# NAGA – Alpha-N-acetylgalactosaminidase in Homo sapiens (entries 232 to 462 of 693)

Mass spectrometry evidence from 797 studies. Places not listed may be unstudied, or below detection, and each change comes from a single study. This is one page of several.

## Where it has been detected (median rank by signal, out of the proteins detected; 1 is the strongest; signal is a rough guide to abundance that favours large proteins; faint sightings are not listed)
low-grade serous ovarian carcinoma cell lines [#2400 of 5500 (1 study)]
MDA-MB-415 cells [#2000 of 4000 (1 study)]
myotubes [#2200 of 4800 (1 study)]
2102Ep cells [#1800 of 3200 (1 study)]
myospheres [#1600 of 2500 (1 study)]
induced neurons [#2400 of 5900 (5 studies, 1100 to 3700)]
CD4+CCR6+ T cells [#2300 of 5000 (1 study)]
CuFi-5 cells [#1900 of 3700 (1 study)]
intrahepatic cholangiocarcinoma cell lines [#1700 of 2700 (1 study)]
nasal epithelium ALI culture (Homo sapiens with Severe acute respiratory syndrome coronavirus 2) [#2100 of 4300 (1 study)]
metastatic pancreatic ductal adenocarcinoma tumor [#2700 of 7000 (1 study)]
MNT-1 cells [#2400 of 5800 (2 studies, 1100 to 3800)]
peripheral blood mononuclear cells [#2500 of 6100 (4 studies, 1200 to 3700)]
endometrium [#2000 of 4000 (1 study)]
pericytes [#2600 of 6500 (1 study)]
embryonic stem cells [#2700 of 7100 (6 studies, 1500 to 5300)]
NB1 cells [#3000 of 8300 (2 studies, 2400 to 3600)]
SIG-M5 cells [#2500 of 5800 (1 study)]
CD34+ hematopoietic stem/progenitor cells [#2800 of 7000 (1 study)]
epithelium overlying fibroblastic foci [#1700 of 2500 (1 study)]
HFF-1 cells [#2800 of 7200 (2 studies, 2100 to 3600)]
fibroblasts (Homo sapiens with Human betaherpesvirus 5) [#2800 of 6900 (1 study)]
pancreatic islets [#2400 of 5200 (2 studies, 2300 to 2600)]
liver sinusoidal endothelial cells [#2800 of 6800 (1 study)]
lung [#2400 of 5300 (6 studies, 1600 to 2800)]
BT-474 cells [#2600 of 5800 (4 studies, 2100 to 3200)]
colon organoids [#2300 of 4500 (2 studies, 1400 to 3100)]
iPSC-derived cardiac cells [#2800 of 6800 (1 study)]
mesenchymal stem cells [#2300 of 4800 (4 studies, 1300 to 3300)]
meibomian gland carcinoma cells [#2100 of 3800 (1 study)]
small airway [#1700 of 2600 (1 study)]
HFF-1 cells (Homo sapiens with Human betaherpesvirus 5) [#2400 of 5100 (1 study)]
cervical squamous cell carcinoma cells [#2700 of 6300 (1 study)]
A-498 cells [#2900 of 7400 (1 study)]
umbilical vein endothelial cells [#2600 of 5900 (3 studies, 2300 to 2600)]
tonsil [#2400 of 5000 (1 study)]
SK-MEL-239 cells [#2300 of 4700 (1 study)]
trophoblast stem cells [#2500 of 5200 (2 studies, 2400 to 2500)]
PC-3 cells [#3000 of 7700 (2 studies, 2100 to 3900)]
adipocytes [#2100 of 3700 (2 studies, 1600 to 2600)]
ovarian tumor [#2900 of 7300 (3 studies, 2600 to 3200)]
HSMM-C3 cells [#2200 of 4100 (1 study)]
SW1710 cells [#1700 of 2500 (1 study)]
SaOS-2 cells [#2500 of 5400 (2 studies, 700 to 4300)]
bone marrow plasma cells [#2400 of 4900 (2 studies, 2100 to 2800)]
Calu-3 cells (Homo sapiens with Severe acute respiratory syndrome coronavirus 2) [#3000 of 7400 (3 studies, 2600 to 4100)]
H460 cells [#2800 of 6500 (1 study)]
internal thoracic artery endothelial cells [#1900 of 3000 (1 study)]
PL-21 cells [#2700 of 5700 (1 study)]
Flp-In T-REx 293 cells [#3200 of 8300 (1 study)]
iPSC-derived neuronal cells [#3100 of 7600 (1 study)]
N/TERT-1 keratinocytes [#2900 of 6900 (1 study)]
THP-1 macrophages (Homo sapiens with Vaccinia virus) [#3000 of 7200 (1 study)]
HCT-15 cells [#2700 of 5900 (2 studies, 2100 to 3300)]
prostate cancer cells [#3200 of 8400 (2 studies, 2200 to 4300)]
U251 cells [#2900 of 6600 (2 studies, 2400 to 3300)]
neural stem cell spheroids [#1800 of 2600 (1 study)]
urinary bladder [#2400 of 4600 (1 study)]
cardiac microtissues [#1900 of 2800 (1 study)]
HepG2 cells [#3100 of 7800 (12 studies, middle half 2900 to 3600)]
telencephalic organoids [#2700 of 5900 (1 study)]
bone marrow mesenchymal stem cells [#2700 of 5500 (2 studies, 2600 to 2700)]
myocardium [#2800 of 6000 (1 study)]
T2 cells [#2500 of 4700 (1 study)]
heart left ventricle [#2900 of 6800 (2 studies, 2400 to 3500)]
UPMD2 cells [#2000 of 3200 (1 study)]
TT cells [#3200 of 8100 (1 study)]
colorectal adenoma [#2600 of 5200 (2 studies, 1800 to 3400)]
IGROV1 cells [#2600 of 5200 (1 study)]
TEX cells [#3000 of 6800 (1 study)]
SK-OV-3 cells [#2500 of 4800 (3 studies, 2300 to 2600)]
platelets [#2200 of 3800 (2 studies, 2100 to 2300)]
synovial membrane [#3000 of 7000 (1 study)]
JJN-3 cells [#3400 of 8400 (1 study)]
Panc-1 cells [#3200 of 7800 (3 studies, 2900 to 5100)]
HL-60 cells [#2800 of 5700 (3 studies, 1900 to 2800)]
skin-derived mast cells [#2300 of 4100 (1 study)]
HFFF2 cells (Homo sapiens with Human betaherpesvirus 5) [#3000 of 6800 (1 study)]
pluripotent stem cell-derived neurons [#2300 of 4100 (1 study)]
neural progenitor cells [#3100 of 7300 (3 studies, 2400 to 4400)]
femoral artery [#2200 of 3600 (1 study)]
OCI-AML5 cells [#2800 of 5900 (1 study)]
induced pluripotent stem cells [#3300 of 7800 (15 studies, middle half 2600 to 4300)]
foreskin fibroblasts [#2000 of 3000 (3 studies, 370 to 3300)]
MCF10A cells [#3200 of 7300 (4 studies, 2100 to 5400)]
SKOV3-IP1 cells [#2900 of 6300 (1 study)]
C3A cells [#2200 of 3400 (1 study)]
frontal lobe [#2000 of 2900 (1 study)]
ARPE-19 cells [#3000 of 6600 (2 studies, 2400 to 3600)]
SK-N-BE(2)-C cells [#2600 of 4700 (1 study)]
ovarian carcinoma [#2500 of 4400 (1 study)]
osteosarcoma cells [#3100 of 7100 (1 study)]
organotypic epidermis [#3100 of 6700 (1 study)]
HFFF-TERT fibroblasts (Homo sapiens with Human betaherpesvirus 5) [#3100 of 7000 (2 studies, 3000 to 3300)]
intestinal epithelial cell monolayers [#2800 of 5500 (1 study)]
BJ-5ta cells [#3000 of 6400 (1 study)]
451Lu cells [#2400 of 4000 (1 study)]
RKO cells [#3200 of 7300 (1 study)]
brown adipocytes [#2100 of 3100 (1 study)]
C-28/I2 cells [#2400 of 3800 (1 study)]
CD4+ CAR-T cells [#2700 of 5100 (1 study)]
HAP1 cells [#3300 of 7600 (5 studies, 2400 to 5100)]
skin organoid epidermis [#3200 of 7100 (1 study)]
blood neutrophils [#2400 of 4000 (7 studies, 760 to 2800)]
cultured cancer cells [#3500 of 8300 (1 study)]
kidney tubular epithelial cells [#3700 of 9200 (1 study)]
CD34+ bone marrow cells [#2500 of 4100 (1 study)]
lymphoma cell lines [#3700 of 9100 (1 study)]
osteoblasts [#3200 of 7100 (1 study)]
valve interstitial cells [#3400 of 7600 (1 study)]
ERα-CALUX cells [#2700 of 4700 (1 study)]
iPSC-derived endothelial cells [#3200 of 6700 (1 study)]
U937 cells [#3000 of 5800 (5 studies, 2200 to 4200)]
hepatic progenitor cells [#2300 of 3400 (1 study)]
glioblastoma cells [#3300 of 7200 (3 studies, 1600 to 3400)]
dermal microvascular endothelial cells [#3200 of 6700 (2 studies, 3000 to 3500)]
KM12C cells [#3200 of 6800 (1 study)]
IMR-90 cells [#3400 of 7500 (1 study)]
neurons [#3000 of 5800 (1 study)]
giant cell tumor of bone cells [#3300 of 7000 (1 study)]
gingival fibroblasts (Homo sapiens with Human alphaherpesvirus 1) [#2900 of 5200 (1 study)]
ovarian clear cell carcinoma cells [#3100 of 6100 (1 study)]
myoblasts [#2300 of 3400 (1 study)]
pancreatic stellate cells [#2600 of 4200 (1 study)]
aortic smooth muscle cells [#2900 of 5300 (1 study)]
mesangial cells [#3300 of 6800 (1 study)]
Ramos cells [#3000 of 5500 (2 studies, 2200 to 3700)]
brainstem [#2500 of 4000 (1 study)]
ileum [#2400 of 3500 (1 study)]
BT-20 cells [#3100 of 6000 (2 studies, 2100 to 4100)]
LS180 cells [#4200 of 11000 (1 study)]
bile duct [#2700 of 4600 (1 study)]
keratinocytes [#2700 of 4500 (2 studies, 2500 to 2800)]
skull bone marrow [#2700 of 4300 (1 study)]
cholangiocytes [#3500 of 7500 (1 study)]
HepAD38 cells [#2700 of 4400 (1 study)]
NB4 cells [#2800 of 4900 (2 studies, 2300 to 3400)]
SK-N-BE(2) cells [#3300 of 6800 (2 studies, 3100 to 3600)]
Capan-2 cells [#2900 of 4900 (1 study)]
U1 cells (Homo sapiens with Human immunodeficiency virus 1) [#3300 of 6400 (1 study)]
vertebra bone marrow [#3000 of 5400 (1 study)]
peripheral blood leukocytes [#2600 of 4100 (1 study)]
memory T cells [#3100 of 5500 (1 study)]
hTERT RPE-1 cells [#3600 of 7800 (2 studies, 3100 to 4200)]
thyroid gland [#2600 of 4000 (1 study)]
MCF7 and T47D cells [#3500 of 7400 (1 study)]
double-positive cells [#3100 of 5800 (1 study)]
vertebra [#3200 of 5700 (1 study)]
Hs 578T cells [#3100 of 5600 (2 studies, 2600 to 3700)]
brain microvascular endothelial cells [#2900 of 4900 (5 studies, 2400 to 3200)]
Huh7 cells [#3700 of 7800 (6 studies, 1600 to 5500)]
dermal lymphatic endothelial cells [#2900 of 4600 (1 study)]
Ewing sarcoma xenograft tumors (Homo sapiens with Mus musculus) [#3100 of 5600 (1 study)]
A1847 cells [#2800 of 4400 (1 study)]
MM.1S cells [#3500 of 6900 (4 studies, 2100 to 4200)]
skeletal muscle [#3000 of 4900 (2 studies, 2900 to 3000)]
acute myeloid leukemia cells [#2800 of 4300 (1 study)]
MKL-1 cells (Homo sapiens with Merkel cell polyomavirus) [#2700 of 3900 (1 study)]
stem cell-derived cerebral organoids [#3200 of 5600 (1 study)]
MDA-MB-231 cells [#3400 of 6300 (8 studies, middle half 2800 to 4300)]
K562 cells [#3600 of 7300 (11 studies, middle half 3400 to 3800)]
fibroblasts (Homo sapiens with Murine respirovirus) [#3700 of 7300 (1 study)]
LPS141 cells [#3500 of 6600 (1 study)]
MCF-7 cells [#3600 of 7200 (13 studies, middle half 2900 to 4600)]
RH36 cells [#2800 of 4300 (1 study)]
iPSC-derived myoblasts [#3300 of 5700 (1 study)]
HUVEC-CS cells [#3300 of 5900 (1 study)]
colon goblet cells [#3600 of 6800 (1 study)]
Ishikawa cells [#3200 of 5400 (2 studies, 2000 to 4400)]
oral squamous cell carcinoma [#3000 of 4600 (1 study)]
mammary epithelial and breast cancer cell lines [#2900 of 4300 (1 study)]
Huh7 cells (Homo sapiens with Severe acute respiratory syndrome coronavirus 2) [#2900 of 4200 (1 study)]
proximal tubular epithelial cells [#3500 of 6400 (1 study)]
skull [#3200 of 5100 (1 study)]
esophagus [#3400 of 5900 (2 studies)]
high-grade glioma [#3000 of 4600 (1 study)]
OPM-2 cells [#4000 of 8100 (1 study)]
bladder cancer cell lines [#3100 of 4900 (1 study)]
renal proximal tubular epithelial cells [#3900 of 7500 (1 study)]
iPSC-derived cardioids [#3000 of 4600 (1 study)]
A673 cells [#3400 of 5900 (2 studies, 2900 to 4000)]
WaGa cells (Homo sapiens with Merkel cell polyomavirus) [#2900 of 4200 (1 study)]
WM239A cells [#3800 of 7200 (1 study)]
RCC4 cells [#3600 of 6300 (1 study)]
pelvis bone marrow [#3300 of 5500 (1 study)]
Jurkat cells [#3800 of 7300 (4 studies, 2900 to 5400)]
SW480 cells [#3800 of 6900 (7 studies, 1700 to 5200)]
fibroblasts (Homo sapiens with human cytomegalovirus) [#3700 of 6600 (1 study)]
SU.86.86 cells [#4000 of 7900 (1 study)]
SNU-C5 cells (Homo sapiens with Escherichia coli) [#4300 of 9100 (1 study)]
renal proximal tubular epithelial cells (Homo sapiens with BK polyomavirus) [#4000 of 7500 (1 study)]
pancreas [#3700 of 6400 (2 studies, 3100 to 4300)]
bronchial epithelial cells (Homo sapiens with Severe acute respiratory syndrome-related coronavirus) [#3400 of 5400 (1 study)]
pleura [#3400 of 5500 (1 study)]
HT-1080 cells [#4300 of 8900 (1 study)]
pelvis [#3400 of 5400 (1 study)]
HEK293 cells [#4000 of 7300 (18 studies, middle half 3700 to 4600)]
SNU-C5 cells [#4100 of 8000 (1 study)]
brain [#3700 of 6300 (1 study)]
OV231 cells [#4000 of 7200 (1 study)]
RS4;11 cells [#3600 of 5800 (1 study)]
DU145 cells [#3700 of 6200 (2 studies, 3600 to 3800)]
AMO-1 cells [#3400 of 5300 (1 study)]
KG-1a cells [#3600 of 6000 (1 study)]
AsPC-1 cells [#3900 of 6700 (1 study)]
RC-K8 cells [#4200 of 7800 (1 study)]
D283 Med cells [#4600 of 9600 (1 study)]
transplanted colon organoids [#3900 of 6700 (1 study)]
T-REx-293 cells [#4500 of 8900 (1 study)]
tumor pericytes [#3500 of 5600 (1 study)]
urothelial cells (Homo sapiens with BK polyomavirus) [#4100 of 7500 (1 study)]
hippocampal graft (Homo sapiens with Mus musculus) [#4200 of 7600 (1 study)]
testis [#3600 of 5700 (1 study)]
bronchial epithelial cells (Homo sapiens with Severe acute respiratory syndrome coronavirus 2) [#3500 of 5400 (1 study)]
SD-1 cells [#3600 of 5700 (1 study)]
A431 cells [#4300 of 8000 (2 studies, 3200 to 5300)]
NT2-D1 cells [#3300 of 4800 (1 study)]
A375 cells [#4300 of 8100 (3 studies, 4200 to 5400)]
cancer cell lines [#3900 of 6600 (1 study)]
KM12SM cells [#4000 of 6700 (1 study)]
gastric cancer cell lines [#4200 of 7500 (1 study)]
22Rv1 cells [#3700 of 6000 (3 studies, 1000 to 4500)]
tumor [#3800 of 6200 (1 study)]
OVSAHO cells [#3400 of 5000 (1 study)]
bronchial epithelial cells [#3600 of 5500 (1 study)]
glioma stem cells [#4500 of 8500 (2 studies, 4300 to 4700)]
MDA-MB-468 cells [#4600 of 8800 (2 studies, 4200 to 5000)]
NALM-6 cells [#4400 of 8100 (1 study)]
SET-2 cells [#3800 of 5900 (1 study)]
naive T cells [#3600 of 5400 (1 study)]
Caco-2 cells (Homo sapiens with Severe acute respiratory syndrome coronavirus 2) [#3600 of 5200 (3 studies, 2700 to 3800)]